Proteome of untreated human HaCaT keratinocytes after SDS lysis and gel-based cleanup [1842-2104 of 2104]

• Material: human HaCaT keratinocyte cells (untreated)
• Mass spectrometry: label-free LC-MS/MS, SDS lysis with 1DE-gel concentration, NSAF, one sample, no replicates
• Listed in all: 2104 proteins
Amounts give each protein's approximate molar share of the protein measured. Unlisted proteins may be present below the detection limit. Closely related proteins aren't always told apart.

rank	gene	abundance (ppm)
1842	UTP11	38
1843	NOL9	38
1844	ACLY	38
1845	A0A087X178	38
1846	WDR77	38
1847	PURA	37
1848	NUP50	37
1849	CARS1	37
1850	STXBP2	37
1851	LAMC2	37
1852	TIA1	37
1853	WDR36	37
1854	BZW2	37
1855	NHERF1	37
1856	VTI1B	37
1857	USP14	37
1858	CYP4F3	36
1859	A0A087WU65	36
1860	ESYT1	36
1861	DDX50	36
1862	A0A0B4J2E5	36
1863	DNAJC3	36
1864	ECSIT	36
1865	NEFH	36
1866	ERLEC1	36
1867	PISD	35
1868	COPS6	34
1869	SPINT1	34
1870	HNRNPLL	34
1871	SLC44A1	34
1872	SLC44A2	34
1873	GNA12	34
1874	MAP7D3	34
1875	GATAD2B	33
1876	WDR82	33
1877	OXA1L	33
1878	PSIP1	33
1879	CHCHD6	33
1880	FLNA	33
1881	KCTD12	33
1882	PSMD1	33
1883	DCPS	33
1884	DNM1L	33
1885	RRBP1	33
1886	CTSZ	33
1887	PCCB	33
1888	AHNAK	33
1889	PPP2R2A	33
1890	KHDRBS2	33
1891	SLC16A1	32
1892	ATP6V1B1	32
1893	AP2A2	32
1894	CCAR1	32
1895	PGM1	32
1896	MTIF2	32
1897	UTP18	31
1898	ACTN3	31
1899	NOC4L	31
1900	TUBB6	31
1901	IRF2BPL	31
1902	DDX54	31
1903	BCKDHB	30
1904	ISY1	30
1905	COPG1	30
1906	RRP12	30
1907	UTP6	30
1908	LAS1L	29
1909	FMR1	29
1910	CYB5R2	29
1911	MAK16	29
1912	EIF4G2	29
1913	E9PRC5	29
1914	SCPEP1	29
1915	MAP2K1	28
1916	SRP68	28
1917	ST14	28
1918	MTREX	28
1919	ABCB10	28
1920	BPNT2	28
1921	RPP40	28
1922	DHX16	28
1923	HLA-G	28
1924	CES2	28
1925	MAN1B1	28
1926	PAF1	28
1927	SRP54	28
1928	UTP3	27
1929	UBQLN4	27
1930	ABCB8	27
1931	NAPB	27
1932	B4GALT5	27
1933	SUN2	27
1934	MYG1	26
1935	SEC23B	26
1936	PDCD6IP	26
1937	FXR2	26
1938	NCKAP1	26
1939	PTDSS1	26
1940	TRIM77	25
1941	GFM1	25
1942	RAB37	25
1943	NUCB2	25
1944	CTDSPL2	25
1945	NUP133	25
1946	TARS2	25
1947	A0A087WY61	25
1948	PREB	24
1949	CPNE6	24
1950	IARS1	24
1951	GLRX3	24
1952	F8WAJ0	24
1953	TP53	24
1954	ARMCX3	24
1955	TCOF1	24
1956	BROX	24
1957	MAD1L1	24
1958	MTHFD1L	23
1959	STEAP4	23
1960	A0A087WW46	23
1961	CTNNA3	23
1962	RFC3	23
1963	UFSP2	23
1964	MIPEP	23
1965	MFN2	23
1966	VPS4B	22
1967	LRRC8A	22
1968	ORC5	22
1969	ABCE1	22
1970	RBBP5	22
1971	MCM6	21
1972	GTPBP10	21
1973	FERMT1	21
1974	DNAJA1	21
1975	RRP9	21
1976	PCCA	21
1977	FLT1	20
1978	MFAP1	20
1979	COPG2	20
1980	CNP	20
1981	ENDOD1	20
1982	XPO7	20
1983	RAB15	20
1984	RAB33B	20
1985	XPNPEP3	19
1986	EIF2AK2	19
1987	TUBG1	19
1988	OGDHL	19
1989	AP3M1	19
1990	WDR3	19
1991	RAB34	19
1992	PDIA5	19
1993	SMARCA1	19
1994	WBP11	18
1995	IGF2BP1	18
1996	ZC3H11A	18
1997	INA	18
1998	SUPT16H	18
1999	HCK	18
2000	DDX46	18
2001	CAMK2G	18
2002	MLYCD	18
2003	IFIT1	17
2004	CYP1B1	17
2005	hCG_2043426	17
2006	NUP153	17
2007	ADNP	17
2008	IRF2BP2	17
2009	RAB12	16
2010	RHOT1	16
2011	POLR2B	16
2012	NEFL	16
2013	LYN	16
2014	ABCC11	16
2015	NUP205	16
2016	GSPT2	16
2017	ABCF1	16
2018	MAPK15	16
2019	SERPINB9	15
2020	DHX8	15
2021	RBMXL3	15
2022	STAT1	15
2023	CPSF3	15
2024	DUS4L-BCAP29	15
2025	PLXNB2	15
2026	SRP72	15
2027	COPA	15
2028	WDR46	15
2029	SMC3	15
2030	COG6	15
2031	CD109	15
2032	TNPO1	14
2033	SDAD1	14
2034	CDC40	14
2035	NOL10	14
2036	PNN	14
2037	AP1G1	14
2038	AOX1	13
2039	CLPX	13
2040	NSF	13
2041	PPP4R3A	13
2042	CUL2	13
2043	BAZ1B	13
2044	UGGT1	12
2045	EPPK1	12
2046	PARP9	12
2047	TARS3	12
2048	GOLGA5	12
2049	STAT3	12
2050	MAST4	12
2051	PDGFRB	11
2052	WDR75	11
2053	TCERG1	11
2054	DSC3	11
2055	U2SURP	11
2056	SRRM1	11
2057	PTGFRN	11
2058	MFHAS1	11
2059	KIT	10
2060	ZW10	10
2061	C3	10
2062	LEMD3	10
2063	RGPD8	9.9
2064	CUL4B	9.6
2065	MYH13	9.4
2066	MYH11	9.4
2067	A0A087WVV2	9.3
2068	VWA8	9.3
2069	RANBP6	9.1
2070	ITGAV	9.1
2071	MYH10	9
2072	INTS3	9
2073	PDGFRA	9
2074	TPR	8.9
2075	ACAD10	8.7
2076	POLR1B	8.6
2077	SNRNP200	8.5
2078	FLII	7.8
2079	CRACR2A	7.8
2080	FLT4	7.6
2081	RASEF	7.5
2082	SPNB4	7
2083	FLG	6.8
2084	EIF3A	6.8
2085	RAB44	6.7
2086	THOC2	6.5
2087	NUP188	6.2
2088	C4B_2	6.1
2089	PLCH1	6
2090	RANBP2	5.6
2091	RGPD1	5.4
2092	TCF20	5.3
2093	AFG2A	5.2
2094	RGPD3	5.2
2095	RGPD4	5
2096	PDCD11	5
2097	FER1L5	4.7
2098	DYSF	4.7
2099	CROCC	4.6
2100	A0A087WUZ3	3.6
2101	FLNC	3.4
2102	AHNAK2	1.9
2103	AK9	1.9
2104	MACF1	1.2